E3 ubiquitin ligase complex SCF subunit (CTHT_0027110) in Chaetomium thermophilum

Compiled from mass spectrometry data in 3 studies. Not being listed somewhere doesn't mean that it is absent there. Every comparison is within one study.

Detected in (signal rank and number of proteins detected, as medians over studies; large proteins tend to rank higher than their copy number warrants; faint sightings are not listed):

mycelium: rank 310 of 3700 (1 study)
cultured cells: rank 400 of 5000 (1 study)

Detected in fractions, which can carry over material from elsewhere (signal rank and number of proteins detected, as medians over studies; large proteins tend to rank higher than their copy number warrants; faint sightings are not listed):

cultured cells, high-molecular-weight SEC fractions: rank 360 of 3000 (1 study)